**Mus musculus Epm2aip1 EPM2A-interacting protein 1**

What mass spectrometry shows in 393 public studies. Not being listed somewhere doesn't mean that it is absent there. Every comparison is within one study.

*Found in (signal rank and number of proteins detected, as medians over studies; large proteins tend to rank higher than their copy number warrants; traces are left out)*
- forebrain excitatory neurons — #490 of 4700 (1 study)
- cortical neurons (Mus musculus with West Nile virus) — #560 of 4800 (1 study)
- lung adenocarcinoma cells — #680 of 5500 (1 study)
- primary neurons — #1100 of 9200 (1 study)
- dentate gyrus granule cell layer — #730 of 3700 (1 study)
- cortical cultures (Mus musculus with Human alphaherpesvirus 1) — #890 of 4100 (1 study)
- hippocampal neurons — #1200 of 7300 (2 studies, 1100 to 1400)
- cortical cultures — #930 of 4200 (1 study)
- embryonic cerebral cortex — #1100 of 6200 (2 studies, 980 to 1300)
- inhibitory forebrain neurons — #890 of 3800 (1 study)
- nucleus accumbens — #1100 of 5400 (1 study)
- prefrontal cortex — #1100 of 5600 (4 studies, 750 to 1700)
- anterior presomitic mesoderm — #1300 of 7500 (1 study)
- cortical neurons — #1100 of 5200 (8 studies, middle half 960 to 1400)
- posterior presomitic mesoderm — #1400 of 7400 (1 study)
- thalamus — #1500 of 8800 (1 study)
- cerebellum — #1200 of 5500 (9 studies, middle half 1100 to 1400)
- midbrain — #1200 of 5100 (1 study)
- gonadal white adipocytes — #1500 of 7600 (1 study)
- hippocampal CA pyramidal cell layer — #1100 of 3800 (1 study)
- somites — #1600 of 7500 (1 study)
- cortical astrocytes — #1500 of 6500 (1 study)
- neural retina — #1500 of 6200 (2 studies, 1300 to 1700)
- dentate gyrus — #1200 of 3800 (2 studies, 1100 to 1300)
- retina — #1300 of 4400 (13 studies, middle half 880 to 1400)
- gastrocnemius muscle — #1300 of 4300 (2 studies, 1200 to 1400)
- cerebral cortex — #1300 of 4500 (15 studies, middle half 1200 to 1500)
- neocortex — #1400 of 5100 (1 study)
- Hepa 1-6 cells — #1800 of 7800 (1 study)
- nucleus pulposus — #1300 of 4300 (1 study)
- podocytes — #1900 of 7400 (1 study)
- cortico-hippocampal neurons — #1300 of 3800 (1 study)
- mixed forebrain culture — #1200 of 3300 (1 study)
- brainstem — #1500 of 5000 (2 studies, 990 to 2100)
- hippocampus — #1400 of 4300 (42 studies, middle half 1200 to 1600)
- brain — #1500 of 4700 (44 studies, middle half 1100 to 1800)
- cortex — #1400 of 4200 (3 studies, 1100 to 1600)
- lung tumor — #1500 of 4400 (1 study)
- dorsal root ganglion — #2000 of 7900 (3 studies, 1800 to 2800)
- cultured hippocampal neurons — #1500 of 4400 (1 study)
- MIN6 cells — #1800 of 5600 (2 studies, 1400 to 2100)
- corpus callosum — #1700 of 5100 (2 studies, 1400 to 2000)
- olfactory bulb — #1400 of 3600 (3 studies, 800 to 3200)
- lung fibroblasts — #2000 of 7100 (1 study)
- neural stem cells — #1900 of 6500 (2 studies, 1500 to 2400)
- striatum — #1900 of 5400 (8 studies, middle half 1300 to 2600)
- cardiac outflow tract — #2100 of 6200 (1 study)
- quadriceps muscle — #1800 of 4200 (2 studies, 1600 to 1800)
- hypothalamus — #2100 of 6000 (7 studies, 680 to 2400)
- medial prefrontal cortex — #1400 of 2400 (1 study)
- ovary — #2300 of 6900 (2 studies, 1900 to 2800)
- embryo head — #2500 of 7400 (1 study)
- pancreatic epithelial cells — #2200 of 5400 (1 study)
- spinal cord stem cell cultures — #2100 of 4900 (1 study)
- bone marrow inflammatory monocytes — #2400 of 6700 (1 study)
- diaphragm — #2300 of 6100 (1 study)
- bEnd.3 cells — #2200 of 5300 (2 studies, 2000 to 2500)
- alveolar type 2 cells — #1900 of 3700 (1 study)
- sciatic nerve — #2600 of 6700 (4 studies, 1200 to 3300)
- spinal cord — #1900 of 3500 (3 studies, 1100 to 2200)
- small cell lung cancer cells — #2400 of 5700 (1 study)
- lens fiber cells — #1500 of 2300 (1 study)
- calvarial osteoblasts — #2200 of 4800 (1 study)
- thymus — #2800 of 7800 (3 studies, 2400 to 4100)
- naive CD4+ T cells — #2200 of 4500 (1 study)
- spermatogonia — #2500 of 5900 (2 studies, 2400 to 2600)
- tail tendon — #1600 of 2300 (1 study)
- kidney medullary cells — #2100 of 4200 (1 study)
- thoracic aorta — #2900 of 7900 (1 study)
- heart left ventricle — #2400 of 5000 (3 studies, 1600 to 2800)
- embryonic fibroblasts — #2700 of 6400 (18 studies, middle half 1800 to 3100)
- granulosa cells — #1900 of 3200 (1 study)
- primary myoblasts — #2600 of 6000 (1 study)
- fibroblasts — #2700 of 6400 (2 studies, 2600 to 2700)
- muscle — #2000 of 3500 (1 study)
- MH22a cells — #2700 of 6300 (1 study)
- colon epithelial cells — #2300 of 4700 (1 study)
- ventral tegmental area — #2000 of 3200 (1 study)
- head — #2600 of 5800 (1 study)
- AML12 cells — #2200 of 4100 (3 studies, 1400 to 2600)
- spermatocytes — #3000 of 7000 (1 study)
- right atrium — #2600 of 5500 (2 studies, 2500 to 2800)
- muscle-tendon junction — #2100 of 3400 (1 study)
- tibialis anterior muscle — #2000 of 3000 (1 study)
- forebrain — #3100 of 7600 (1 study)
- left atrium — #2600 of 5300 (2 studies, 2400 to 2900)
- neuroblastoma tumor — #3300 of 8200 (2 studies, 3100 to 3600)
- mIMCD-3 cells — #2600 of 5100 (2 studies, 2100 to 3100)
- frontal cortex — #2700 of 5400 (2 studies, 2500 to 3000)
- peripheral nerve — #2000 of 2900 (1 study)
- NCU10K cells — #2200 of 3600 (1 study)
- NIH-3T3 cells — #2600 of 4900 (3 studies, 1900 to 3000)
- paw skin — #3100 of 6900 (2 studies, 2900 to 3300)
- 3T3-L1 adipocytes — #2000 of 3000 (1 study)
- LM3 cells — #2900 of 5800 (1 study)
- skeletal muscle — #2600 of 4600 (3 studies, 2100 to 3300)
- fetal liver HSPCs — #2300 of 3800 (1 study)
- Th2 cells — #3200 of 7200 (2 studies, 2800 to 3700)
- pancreas — #3300 of 7400 (2 studies, 2900 to 3700)
- neural progenitor cells — #2600 of 4600 (2 studies, 980 to 4300)
- pancreatic islets — #3600 of 8400 (3 studies, 3300 to 4600)
- muscle stem cells — #3000 of 5900 (2 studies, 2700 to 3400)
- soleus muscle — #2800 of 4900 (4 studies, 2200 to 3100)
- liver — #3000 of 5700 (40 studies, middle half 2700 to 3600)
- embryonic stem cells — #3400 of 7200 (6 studies, 3100 to 5300)
- heart — #2800 of 4800 (14 studies, middle half 2300 to 3200)
- B16-F10 cells — #3500 of 7400 (1 study)
- glomeruli — #4100 of 9700 (1 study)
- blood progenitor cells — #3800 of 8300 (1 study)
- tendon — #2500 of 3600 (1 study)
- tenocytes — #3300 of 6200 (1 study)
- astrocytes — #3500 of 6800 (2 studies, 3400 to 3500)
- right ventricle — #2900 of 4900 (2 studies, 2600 to 3300)
- colon (Mus musculus with Citrobacter rodentium) — #2900 of 4700 (1 study)
- spinal cord neural stem cells — #3100 of 5400 (1 study)
- CLU177 cells — #2800 of 4100 (1 study)
- activated CD4+ T cells — #2900 of 4600 (2 studies, 2700 to 3100)
- BV-2 cells — #3600 of 7100 (2 studies, 2400 to 4900)
- kidney glomerulus — #4100 of 8800 (1 study)
- pericytes — #3100 of 5000 (1 study)
- testis — #4000 of 8400 (3 studies, 3400 to 5300)
- iKras PDAC cells — #3200 of 5100 (1 study)
- Ba/F3 cells — #3200 of 5300 (2 studies, 3100 to 3400)
- Th17 cells — #3500 of 6000 (1 study)
- left ventricle — #3200 of 4900 (3 studies, 2700 to 3300)
- adipose tissue — #3700 of 6500 (1 study)
- T cells — #3800 of 6800 (2 studies, 2700 to 4800)
- hippocampal graft (Homo sapiens with Mus musculus) — #4000 of 7600 (1 study)
- subcutaneous adipose tissue — #4300 of 8700 (1 study)
- B cells — #4000 of 7500 (1 study)
- retinal progenitor cells — #3200 of 4700 (1 study)
- kidney — #4000 of 7400 (7 studies, 1400 to 4900)
- N9 microglia — #3800 of 6300 (1 study)
- brain endothelial cells — #3800 of 6400 (2 studies, 3600 to 4100)
- NSC-34 cells — #3800 of 6300 (1 study)
- embryo — #3600 of 5700 (1 study)
- IMG microglial cells — #4500 of 8100 (1 study)
- lung — #4000 of 6300 (11 studies, middle half 2500 to 4500)
- colon — #4500 of 8200 (4 studies, 2000 to 5400)
- stomach — #4400 of 7700 (3 studies, 3100 to 4600)
- brown adipose tissue — #4200 of 7000 (2 studies, 3700 to 4800)
- visceral adipose tissue — #4800 of 8700 (1 study)
- spleen — #4600 of 8300 (3 studies, 4300 to 5500)
- cancer-associated fibroblasts — #3800 of 5500 (1 study)
- hematopoietic progenitor cells — #4300 of 6600 (1 study)
- MutuDC cells — #4200 of 6400 (1 study)
- epididymal white adipose tissue — #4300 of 6700 (2 studies, 3900 to 4800)
- kidney tubules — #4100 of 6100 (2 studies, 3900 to 4400)
- CD8+ T cells — #4500 of 7100 (8 studies, middle half 3900 to 4700)
- cytotoxic T cells — #4400 of 6800 (3 studies, 3700 to 4700)
- lymph node T cells — #4600 of 7000 (1 study)
- hepatocytes — #4800 of 7700 (2 studies, 4300 to 5400)
- gonadal adipose tissue — #4400 of 6400 (1 study)
- large intestine — #4800 of 7300 (1 study)
- CD4+ T cells — #4900 of 7400 (3 studies, 4000 to 5100)

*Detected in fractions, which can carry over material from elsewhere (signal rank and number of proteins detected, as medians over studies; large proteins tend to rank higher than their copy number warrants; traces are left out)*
- cerebral cortex, cytosol — #920 of 8200 (1 study)
- hippocampus, cytosol — #900 of 7800 (1 study)
- brain endothelial cells, extracellular vesicles — #800 of 4900 (1 study)
- brain, pericentric heterochromatin — #610 of 2800 (1 study)
- cortical neuron soma, soma — #920 of 5800 (1 study)
- cortical neuron neurites, neurites — #980 of 4500 (1 study)
- RAW264.7 cells, phagosomes — #780 of 2800 (1 study)
- brain, nucleus — #860 of 3100 (1 study)
- liver, membranes — #940 of 3500 (1 study)
- cerebral cortex, synaptoneurosomes — #2100 of 8600 (1 study)
- hippocampus, synaptosomes — #1800 of 6600 (2 studies, 1400 to 2300)
- cerebral cortex, synaptosomes — #2100 of 8100 (1 study)

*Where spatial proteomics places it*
- cytoplasm (UniProt gives endoplasmic reticulum) — liver

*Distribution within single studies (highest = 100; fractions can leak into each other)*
- brain 100, liver 59, kidney 38
- brain 100, liver 43, kidney 35
- brain 100, lung 30, spleen 27, heart 26, down to kidney 17
- dorsal spinal cord 100, dorsal root ganglion 74, sciatic nerve 53, paw skin 35
- fractions of neural stem cells: cytosol 100, whole 54, nucleus 20

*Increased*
- secreted proteins in concentrated culture supernatant of mouse 9091 pancreatic cancer cells | trametinib plus nintedanib (3 days) vs untreated | quantified only in 9091 day 3 (n=3)
- secreted proteins in concentrated culture supernatant of mouse 9091 pancreatic cancer cells | trametinib plus nintedanib (7 days) vs untreated | quantified only in 9091 day 7 (n=3)
- primary B cells from mouse lymph nodes, activated in culture | LPS + IL-4 stimulation vs naive | 4.5x (n=3)
- CD19+ B cells sorted from lymph nodes of adult C57BL/6 mice | LPS and IL-4 (24 h) vs naive | 1.8x (n=3)
- B cells purified from lymph nodes of adult C57BL/6 mice | anti-CD40 + IL-4 (40 h) vs naive | 2.6x (n=3)
- B cells purified from lymph nodes of adult C57BL/6 mice | anti-IgM (40 h) vs naive | 2.5x (n=3)
- B cells purified from lymph nodes of adult C57BL/6 mice | anti-IgM + anti-CD40 (40 h) vs naive | 3x (n=3)
- B cells purified from lymph nodes of adult C57BL/6 mice | anti-IgM + anti-CD40 + IL-4 (40 h) vs naive | 2.5x (n=3)
- B cells purified from lymph nodes of adult C57BL/6 mice | anti-IgM + IL-4 (40 h) vs naive | 2.6x (n=3)
- C2C12 mouse myoblast cells | Zbed6 knockout vs wild type | 1.8x
- cerebellar synaptosomes of postnatal day 14 mice | Cstb knockout vs wild type | 1.6x (n=5)
- cultured mouse cells with mutant ZNG1 vs cultured mouse cells with wild-type ZNG1 | ZNG1 mutant vs wild type, both with Beng50 | 1.7x (n=4)
- mouse embryonic stem cell-derived gastruloids | 120 h vs 0 h | quantified only in 120 h (n=3)
- whole lenses of postnatal day 30 C57BL/6J mice vs whole lenses of postnatal day 1 C57BL/6J mice | postnatal day 30 vs postnatal day 1, wild type | 1.5x (n=3)
- liver of C57BL/6N-background mice | Apc/Smad4 intestinal cancer cachexia vs wild-type littermates, females | 1.4x (n=2)
- liver of male C57BL/6 mice | NPLC0393 vs no NPLC0393, both with CCl4 | 1.4x (n=3)
- liver of female Lal-/- (lysosomal acid lipase-deficient) mice | lanifibranor (30 mg/kg, 21 days) vs vehicle | 1.7x (n=4)
- CD11b-positive microglia isolated from cerebrum of mice | APP NL-G-F knock-in vs wild type, 12 months old | 2.7x (n=3)

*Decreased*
- brain of C57BL/6J mice | 4 weeks vs 1 week of age | 1.6x (n=9)
- EpCAM+ colonic epithelial cells sorted from distal colon of C57BL/6 mice | CRM12 C. rodentium-attached cells (6 dpi) vs uninfected | 1.5x (n=3)
- mouse embryonic fibroblasts and early iPSC colonies during reprogramming with Yamanaka factors | CYLD-deficient vs wild-type, day 4 of reprogramming | 2.1x (n=3)
- immortalized mouse embryonic fibroblasts | Clpp knockout plus Lonp1 knockdown vs control | 1.6x (n=3)
- immortalized mouse embryonic fibroblasts | Lonp1 siRNA knockdown vs non-targeting siRNA, both in Clpp knockout cells | 1.8x (n=3)
- mouse embryonic stem cells (E14TG2a) differentiated towards epiblast-like cells | 48 h of epiblast-like cell induction vs untreated | 2x (n=4)
- mouse embryonic stem cells (E14TG2a) differentiated towards epiblast-like cells | 72 h of epiblast-like cell induction vs untreated | 2x (n=4)
- immortalized adult-derived mouse microglial (IMG) cells | interleukin-4 (24 h) vs untreated, in wild type cells | 1.5x (n=3)
- immortalized adult-derived mouse microglial (IMG) cells | LPS (24 h) vs untreated, in Kdm5b knockout cells | 1.6x (n=3)
- kidney of C57BL/6J mice | 4 weeks vs 1 week of age | 2.6x (n=10)
- liver of male C57BL/6 mice | CCl4 vs olive oil control | 1.3x (n=3)
- mouse MBEC4 brain microvascular endothelial cells | low arginine vs normal arginine medium, both with GCN2iB | 1.6x (n=3)
- right ventricle of mice | Pkp2 conditional knockout vs control | 1.3x (n=5)
- sorted male germ cells from mouse testis | round spermatids vs late diplotene spermatocytes | 3.6x (n=3)

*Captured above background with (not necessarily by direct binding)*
- anti-HA pull-downs from mouse B3 pre-B cells | HA-IKZF1 wild-type pull-down vs control cells pull-down | quantified only in IKZF1 wild type (n=3)
- streptavidin pull-downs of EdU-labelled DNA-bound proteins from murine polyomavirus-infected C57 mouse embryonic fibroblasts | EdU pulse vs DMSO control, harvested immediately | 8.8x (n=5)
- streptavidin pull-downs from prostate of mice | Avi-PLEKHS1 pull-down vs untagged control pull-down, Pten wild type | 2.3x (n=2)

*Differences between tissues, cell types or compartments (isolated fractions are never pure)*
- Mus musculus | brain capillary fraction vs whole brain lysate | 3.5x lower (n=4)
- Mus musculus | isolated brain endothelial cells vs full brain tissue | 3.8x lower (n=4)
- Mus musculus | GFP-positive interneurons vs GFP-negative cells, both sham | 2.3x higher (n=6)
- Mus musculus | dentate gyrus granule cells vs CA pyramidal cells | 1.8x higher (n=2)
- Mus musculus | kidney vs brain | 2.7x lower (n=2)
- Mus musculus | kidney vs brain | 2.9x lower (n=2)
- Mus musculus nuclear extract | kidney vs liver, ZT4 | 1.8x lower (n=3)
- Mus musculus nuclear extract | kidney vs liver, ZT7 | 2.1x lower (n=3)
- heart tissue of mice | left atrium vs left ventricle | 1.6x higher (n=3)
- Mus musculus | liver vs brain | 1.7x lower (n=2)
- Mus musculus | liver vs brain | 2.3x lower (n=2)
- Mus musculus nuclear extract | lung vs liver, ZT7 | 2.6x lower (n=3)
- mouse neural stem cells | nucleus vs whole cell input | 2.7x lower (n=4)
- mouse neural stem cells | nucleus vs cytosol | 5.1x lower (n=4)
- heart tissue of mice | right atrium vs right ventricle | 1.9x higher (n=3)